efp, Elongation factor P in Akkermansia muciniphila

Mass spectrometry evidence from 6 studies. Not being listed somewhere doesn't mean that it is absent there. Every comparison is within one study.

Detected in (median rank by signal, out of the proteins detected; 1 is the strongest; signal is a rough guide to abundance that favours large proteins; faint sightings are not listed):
- cultured cells	#270 of 1400 (4 studies, 160 to 690)
- feces (Mus musculus with Bacteroides caecimuris with Akkermansia muciniphila)	#1400 of 3900 (1 study)

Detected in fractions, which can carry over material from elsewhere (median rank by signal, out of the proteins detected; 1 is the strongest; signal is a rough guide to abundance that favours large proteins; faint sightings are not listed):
- cultured cells, EV-free supernatant	#120 of 1000 (1 study)
- cultured cells, extracellular vesicles	#170 of 1200 (1 study)

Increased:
- added Akkermansia muciniphila vs Bacteroides caecimuris alone, in control mice, in feces of gnotobiotic mice colonized with Bacteroides caecimuris: quantified only in wild type, +Akkermansia (n=6)

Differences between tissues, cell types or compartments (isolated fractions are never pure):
- extracellular vesicles vs EV-free supernatant, in secreted fractions of Akkermansia muciniphila culture medium: 2.6x lower (n=3)